== Class I SAM-dependent methyltransferase (PP_2314), Pseudomonas putida [Q88KH6] ==

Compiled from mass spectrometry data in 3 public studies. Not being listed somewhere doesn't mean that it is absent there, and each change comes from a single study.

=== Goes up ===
- isoprenol vs no isoprenol [Pseudomonas putida KT2440 strain HGL0640 cultured in M9 glucose medium]: 4.7× (n=3)
- 0.2 mM NaF vs no NaF in crcB deletion [Pseudomonas putida KT2440 cells in early exponential growth]: quantified only in ΔcrcB + NaF (n=3)

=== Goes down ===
- 24 h vs 8 h in deepwell plates [Pseudomonas putida KT2440 engineered strain 2595]: 2.9× (n=3)
- 48 h vs 8 h in deepwell plates [Pseudomonas putida KT2440 engineered strain 2595]: 3.5× (n=3)
- 48 h vs 8 h in tubes [Pseudomonas putida KT2440 engineered strain 2595]: 2.3× (n=3)